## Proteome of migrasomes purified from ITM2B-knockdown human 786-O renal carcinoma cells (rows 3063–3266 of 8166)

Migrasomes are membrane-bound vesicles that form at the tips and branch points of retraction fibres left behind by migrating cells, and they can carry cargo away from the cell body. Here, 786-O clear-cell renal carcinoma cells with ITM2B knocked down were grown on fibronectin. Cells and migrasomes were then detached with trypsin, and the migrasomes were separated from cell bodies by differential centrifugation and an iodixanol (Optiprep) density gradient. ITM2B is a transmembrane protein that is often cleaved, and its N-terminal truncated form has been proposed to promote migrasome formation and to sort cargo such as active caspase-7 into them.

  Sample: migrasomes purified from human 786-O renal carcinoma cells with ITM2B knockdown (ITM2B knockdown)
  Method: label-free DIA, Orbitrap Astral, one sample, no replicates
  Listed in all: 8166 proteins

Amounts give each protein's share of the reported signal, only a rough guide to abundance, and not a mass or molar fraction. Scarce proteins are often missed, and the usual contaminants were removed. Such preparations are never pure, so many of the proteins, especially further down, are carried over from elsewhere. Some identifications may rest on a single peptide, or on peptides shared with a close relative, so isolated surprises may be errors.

Gene,Protein name,Share (ppm),Usual location
RANBP6,Ran-binding protein 6,30,cytoplasm and nucleus
JPT1,Jupiter microtubule associated homolog 1,30,nucleus and cytoplasm
COQ9,"Ubiquinone biosynthesis protein COQ9, mitochondrial",30,mitochondrion
CDC45,Cell division control protein 45 homolog,30,nucleus and chromosome
LZIC,Protein LZIC,30,
DLG5,Disks large homolog 5,30,cell junction and cell membrane
TNFAIP8,Tumor necrosis factor alpha-induced protein 8,30,cytoplasm
RASA2,Ras GTPase-activating protein 2,30,cytoplasm and perinuclear region
UBE2D1/UBE2D4,Ubiquitin-conjugating enzyme E2 D1,30,cytoplasm
PEX11B,Peroxisomal membrane protein 11B,30,peroxisome
SEPTIN6,Septin-6,30,cytoplasm and cytoskeleton
SLC35F6,Solute carrier family 35 member F6,30,mitochondrion and lysosome
COG8,Conserved oligomeric Golgi complex subunit 8,30,Golgi
STAM2,Signal transducing adapter molecule 2,30,cytoplasm and early endosome membrane
CLTB,Clathrin light chain B,29,cytoplasmic vesicle membrane and membrane
CDC23,Cell division cycle protein 23 homolog,29,
CARMIL1,F-actin-uncapping protein LRRC16A,29,cytoplasm and cytoskeleton
OCC1,Overexpressed in colon carcinoma 1 protein,29,
PMVK,Phosphomevalonate kinase,29,cytoplasm and cytosol
EDEM3,ER degradation-enhancing alpha-mannosidase-like protein 3,29,endoplasmic reticulum
RNASET2,Ribonuclease T2,29,secreted and lysosome
SAR1B,Small COPII coat GTPase SAR1B,29,endoplasmic reticulum and Golgi
DMAC1,Distal membrane-arm assembly complex protein 1,29,mitochondrion
USP8,Ubiquitin carboxyl-terminal hydrolase 8,29,cytoplasm and nucleus
IFFO1,Non-homologous end joining factor IFFO1,29,nucleus and nucleoplasm
ACIN1,Apoptotic chromatin condensation inducer in the nucleus,29,nucleus and nucleoplasm
KHDC1,KH homology domain-containing protein 1,29,membrane
MRPS15,Small ribosomal subunit protein uS15m,29,mitochondrion
SUMO3,Small ubiquitin-related modifier 3,29,cytoplasm and nucleus
STAU2,Double-stranded RNA-binding protein Staufen homolog 2,29,cytoplasm and nucleus
GGCX,Vitamin K-dependent gamma-carboxylase,29,endoplasmic reticulum
ADAM17,Disintegrin and metalloproteinase domain-containing protein 17,29,cell membrane
FOXRED2,FAD-dependent oxidoreductase domain-containing protein 2,29,endoplasmic reticulum
CRBN,Protein cereblon,29,cytoplasm and nucleus
KIF3A,Kinesin-like protein KIF3A,29,cytoplasm and cytoskeleton
ALKBH3,Alpha-ketoglutarate-dependent dioxygenase alkB homolog 3,29,nucleus and cytoplasm
PSD3,PH and SEC7 domain-containing protein 3,29,cell membrane and cell projection
PERP,p53 apoptosis effector related to PMP-22,29,cell junction and desmosome
EXOC4,Exocyst complex component 4,29,midbody and midbody ring
PTCD1,"Pentatricopeptide repeat-containing protein 1, mitochondrial",29,mitochondrion
AURKB,Aurora kinase B,29,nucleus and chromosome
GUF1,"Translation factor GUF1, mitochondrial",29,mitochondrion
ALG12,"Dol-P-Man:Man(7)GlcNAc(2)-PP-Dol alpha-1,6-mannosyltransferase",29,endoplasmic reticulum
CST3,Cystatin-C,29,secreted
PHACTR4,Phosphatase and actin regulator 4,29,cytoplasm and cell projection
DDHD1,Phospholipase DDHD1,29,cytoplasm
FAM76A,Protein FAM76A,29,
TMEM30A,Cell cycle control protein 50A,29,membrane and cell membrane
NOP58,Nucleolar protein 58,29,nucleus and nucleolus
DENND3,DENN domain-containing protein 3,29,cytoplasm
CENPE,Centromere-associated protein E,29,chromosome and centromere
COQ5,"2-methoxy-6-polyprenyl-1,4-benzoquinol methylase, mitochondrial",29,mitochondrion
TWSG1,Twisted gastrulation protein homolog 1,29,secreted
COA1,Cytochrome c oxidase assembly factor 1 homolog,29,mitochondrion
PTMS,Parathymosin,29,
RIF1,Telomere-associated protein RIF1,29,nucleus and chromosome
SURF1,Surfeit locus protein 1,29,mitochondrion
PXN,Paxillin,29,cytoplasm and cytoskeleton
ADCY9,Adenylate cyclase type 9,29,cell membrane
ARHGEF40,Rho guanine nucleotide exchange factor 40,29,cytoplasm
ENDOD1,Endonuclease domain-containing 1 protein,29,secreted
UBE2H,Ubiquitin-conjugating enzyme E2 H,29,
ICMT,Protein-S-isoprenylcysteine O-methyltransferase,29,endoplasmic reticulum
COX11,"Cytochrome c oxidase assembly protein COX11, mitochondrial",28,mitochondrion
ZNF638,Zinc finger protein 638,28,nucleus
HDAC2,Histone deacetylase 2,28,nucleus and cytoplasm
WTAP,Pre-mRNA-splicing regulator WTAP,28,nucleus and nucleoplasm
CYFIP2,Cytoplasmic FMR1-interacting protein 2,28,cytoplasm and nucleus
GALNT3,Polypeptide N-acetylgalactosaminyltransferase 3,28,Golgi
EPG5,Ectopic P granules protein 5 homolog,28,cytoplasm and perinuclear region
AP3M1,AP-3 complex subunit mu-1,28,Golgi and cytoplasmic vesicle membrane
CZIB,CXXC motif containing zinc binding protein,28,
TAOK1,Serine/threonine-protein kinase TAO1,28,cytoplasm
SLC20A1,Sodium-dependent phosphate transporter 1,28,cell membrane
JCAD,Junctional cadherin 5-associated protein,28,cell junction and adherens junction
ATXN2L,Ataxin-2-like protein,28,membrane and cytoplasm
MIEF1,Mitochondrial ribosome and complex I assembly factor AltMIEF1,28,mitochondrion
ACADSB,"Short/branched chain specific acyl-CoA dehydrogenase, mitochondrial",28,mitochondrion
LSM12,Protein LSM12,28,cytoplasm
CDC5L,Cell division cycle 5-like protein,28,nucleus and cytoplasm
BAIAP2L1,BAR/IMD domain-containing adapter protein 2-like 1,28,cytoplasm and cytoskeleton
COL12A1,Collagen alpha-1(XII) chain,28,secreted and extracellular space
LPP,Lipoma-preferred partner,28,nucleus and cytoplasm
GBA1,Lysosomal acid glucosylceramidase,28,lysosome
LTN1,E3 ubiquitin-protein ligase listerin,28,cytoplasm and cytosol
FNDC3B,Fibronectin type III domain-containing protein 3B,28,membrane
ITGB8,Integrin beta-8,28,cell membrane
MIPEP,Mitochondrial intermediate peptidase,28,mitochondrion
CMTM3,CKLF-like MARVEL transmembrane domain-containing protein 3,28,membrane
BYSL,Bystin,28,cytoplasm and nucleus
MGAT2,"Alpha-1,6-mannosyl-glycoprotein 2-beta-N-acetylglucosaminyltransferase",28,Golgi
DSN1,Kinetochore-associated protein DSN1 homolog,28,nucleus and chromosome
MGST2,Microsomal glutathione S-transferase 2,28,endoplasmic reticulum and microsome membrane
NEMP2,Nuclear envelope integral membrane protein 2,28,nucleus
YIPF6,Protein YIPF6,28,Golgi
PLAA,Phospholipase A-2-activating protein,28,nucleus and cytoplasm
ARHGEF11,Rho guanine nucleotide exchange factor 11,28,cytoplasm and membrane
ALDH3A2,Aldehyde dehydrogenase family 3 member A2,28,microsome membrane and endoplasmic reticulum
FADS2,Acyl-CoA 6-desaturase,28,endoplasmic reticulum
HGH1,Protein HGH1 homolog,28,
PRKD2,Serine/threonine-protein kinase D2,28,cytoplasm and cell membrane
BCCIP,BRCA2 and CDKN1A-interacting protein,28,nucleus and cytoplasm
UBIAD1,UbiA prenyltransferase domain-containing protein 1,28,endoplasmic reticulum and Golgi
LTBP3,Latent-transforming growth factor beta-binding protein 3,28,secreted and extracellular space
SRSF2,Serine/arginine-rich splicing factor 2,28,nucleus and nucleoplasm
HAUS8,HAUS augmin-like complex subunit 8,28,cytoplasm and cytoskeleton
ALDH6A1,"Methylmalonate-semialdehyde/malonate-semialdehyde dehydrogenase [acylating], mitochondrial",28,mitochondrion
SLC9A1,Sodium/hydrogen exchanger 1,28,cell membrane and basolateral cell membrane
POLR1B,DNA-directed RNA polymerase I subunit RPA2,28,nucleus and nucleolus
TIMM10B,Mitochondrial import inner membrane translocase subunit Tim10 B,28,mitochondrion
DRAP1,Dr1-associated corepressor,28,nucleus
BET1,BET1 homolog,28,endoplasmic reticulum and Golgi
WDR12,Ribosome biogenesis protein WDR12,28,nucleus and nucleolus
ATG4B,Cysteine protease ATG4B,28,cytoplasm and cytosol
SMC1A,Structural maintenance of chromosomes protein 1A,28,nucleus and chromosome
TSPAN4,Tetraspanin-4,28,cell membrane
APPL1,DCC-interacting protein 13-alpha,28,early endosome membrane and nucleus
NDUFS8,"NADH dehydrogenase [ubiquinone] iron-sulfur protein 8, mitochondrial",28,mitochondrion
PRKAA1,5'-AMP-activated protein kinase catalytic subunit alpha-1,28,cytoplasm and nucleus
PSEN1,Presenilin-1,28,endoplasmic reticulum and Golgi
KLC2,Kinesin light chain 2,28,cytoplasm and cytoskeleton
NUDT9,"ADP-ribose pyrophosphatase, mitochondrial",28,mitochondrion
IFI16,Gamma-interferon-inducible protein 16,28,nucleus and cytoplasm
IVNS1ABP,Influenza virus NS1A-binding protein,27,cytoplasm and cytoskeleton
PPP1R2,Protein phosphatase inhibitor 2,27,
ROCK1,Rho-associated protein kinase 1,27,cytoplasm and cytoskeleton
SEMA4B,Semaphorin-4B,27,membrane
MGLL,Monoglyceride lipase,27,cytoplasm and cytosol
FMC1,Protein FMC1 homolog,27,mitochondrion
CHD1L,Chromodomain-helicase-DNA-binding protein 1-like,27,nucleus and chromosome
CYP20A1,Cytochrome P450 20A1,27,membrane
COMMD2,COMM domain-containing protein 2,27,cytoplasm
FAM114A2,Protein FAM114A2,27,
SNX2,Sorting nexin-2,27,early endosome membrane and cell projection
NBEAL1,Neurobeachin-like protein 1,27,
EIF1AY,"Eukaryotic translation initiation factor 1A, Y-chromosomal",27,cytoplasm
NDUFS6,"NADH dehydrogenase [ubiquinone] iron-sulfur protein 6, mitochondrial",27,mitochondrion
DYNLT1,Dynein light chain Tctex-type 1,27,Golgi and cytoplasm
FZD6,Frizzled-6,27,membrane and cell membrane
TSG101,Tumor susceptibility gene 101 protein,27,cytoplasm and early endosome membrane
USP15,Ubiquitin carboxyl-terminal hydrolase 15,27,cytoplasm and nucleus
BMS1,Ribosome biogenesis protein BMS1 homolog,27,nucleus and nucleolus
GNL3,Guanine nucleotide-binding protein-like 3,27,nucleus and nucleolus
NFKB1,Nuclear factor NF-kappa-B p105 subunit,27,cytoplasm and nucleus
MPC2,Mitochondrial pyruvate carrier 2,27,mitochondrion
NR3C1,Glucocorticoid receptor,27,cytoplasm and nucleus
ITGB1BP1,Integrin beta-1-binding protein 1,27,nucleus and cytoplasm
FIS1,Mitochondrial fission 1 protein,27,mitochondrion and peroxisome
JAK2,Tyrosine-protein kinase JAK2,27,endomembrane system and cytoplasm
DIS3,Exosome complex exonuclease RRP44,27,cytoplasm and nucleus
RPE,Ribulose-phosphate 3-epimerase,27,
RDH12,Retinol dehydrogenase 12,27,endoplasmic reticulum
EXOSC9,Exosome complex component RRP45,27,cytoplasm and nucleus
CARS2,"Probable cysteine--tRNA ligase, mitochondrial",27,mitochondrion
BNIP3L,BCL2/adenovirus E1B 19 kDa protein-interacting protein 3-like,27,nucleus and endoplasmic reticulum
MED19,Mediator of RNA polymerase II transcription subunit 19,27,nucleus
DNLZ,DNL-type zinc finger protein,27,mitochondrion
MYBBP1A,Myb-binding protein 1A,27,cytoplasm and nucleus
SMNDC1,Survival of motor neuron-related-splicing factor 30,27,nucleus and cajal body
TEX264,Testis-expressed protein 264,27,endoplasmic reticulum and cytoplasmic vesicle
TRIP12,E3 ubiquitin-protein ligase TRIP12,27,nucleus and nucleoplasm
PARP14,Protein mono-ADP-ribosyltransferase PARP14,27,nucleus and cytoplasm
KIF11,Kinesin-like protein KIF11,27,cytoplasm and cytoskeleton
MLKL,Mixed lineage kinase domain-like protein,27,cytoplasm and cell membrane
SERINC1,Serine incorporator 1,27,endoplasmic reticulum
MAN1B1,"Endoplasmic reticulum mannosyl-oligosaccharide 1,2-alpha-mannosidase",27,endoplasmic reticulum
WDR26,WD repeat-containing protein 26,27,cytoplasm and nucleus
RBM3,RNA-binding protein 3,27,nucleus and cytoplasm
DDX49,Probable ATP-dependent RNA helicase DDX49,27,nucleus and nucleolus
TMEM68,DGAT1/2-independent enzyme synthesizing storage lipids,27,endoplasmic reticulum
URGCP,Up-regulator of cell proliferation,27,cytoplasm and nucleus
NDUFAF3,NADH dehydrogenase [ubiquinone] 1 alpha subcomplex assembly factor 3,27,nucleus and mitochondrion
TFB1M,"Dimethyladenosine transferase 1, mitochondrial",27,mitochondrion
LSM2,U6 snRNA-associated Sm-like protein LSm2,27,nucleus
PPIL3,Peptidyl-prolyl cis-trans isomerase-like 3,27,
ACBD3,Golgi resident protein GCP60,26,Golgi and mitochondrion
SLC7A6,Y+L amino acid transporter 2,26,cell membrane
SEC24A,Protein transport protein Sec24A,26,cytoplasmic vesicle and copii-coated vesicle membrane
RETSAT,"All-trans-retinol 13,14-reductase",26,endoplasmic reticulum
CTDSPL,CTD small phosphatase-like protein,26,nucleus
PPT1,Palmitoyl-protein thioesterase 1,26,lysosome and secreted
PPP1R9B,Neurabin-2,26,cytoplasm and cytoskeleton
MAPKAPK3,MAP kinase-activated protein kinase 3,26,nucleus and cytoplasm
CAST,Calpastatin,26,
MFF,Mitochondrial fission factor,26,mitochondrion and peroxisome
GFM2,"Ribosome-releasing factor 2, mitochondrial",26,mitochondrion
NAT10,RNA cytidine acetyltransferase,26,nucleus and nucleolus
APOL1,Apolipoprotein L1,26,secreted
LEMD3,Inner nuclear membrane protein Man1,26,nucleus
PECR,Peroxisomal trans-2-enoyl-CoA reductase,26,peroxisome
SAE1,SUMO-activating enzyme subunit 1,26,nucleus
PDK1,"[Pyruvate dehydrogenase (acetyl-transferring)] kinase isozyme 1, mitochondrial",26,mitochondrion
SMC5,Structural maintenance of chromosomes protein 5,26,nucleus and chromosome
TRAPPC12,Trafficking protein particle complex subunit 12,26,endoplasmic reticulum and nucleus
CCAR2,Cell cycle and apoptosis regulator protein 2,26,nucleus and cytoplasm
SLC30A9,"Proton-coupled zinc antiporter SLC30A9, mitochondrial",26,mitochondrion and nucleus
EXOC6B,Exocyst complex component 6B,26,
RNF126,E3 ubiquitin-protein ligase RNF126,26,cytoplasm and nucleus
DDAH2,Putative hydrolase DDAH2,26,cytoplasm and mitochondrion
AFDN,Afadin,26,cell junction and adherens junction
RAB22A,Ras-related protein Rab-22A,26,endosome membrane and cell membrane
CPSF7,Cleavage and polyadenylation specificity factor subunit 7,26,nucleus and cytoplasm
ARMC10,Armadillo repeat-containing protein 10,26,endoplasmic reticulum and mitochondrion
EEA1,Early endosome antigen 1,26,cytoplasm and early endosome membrane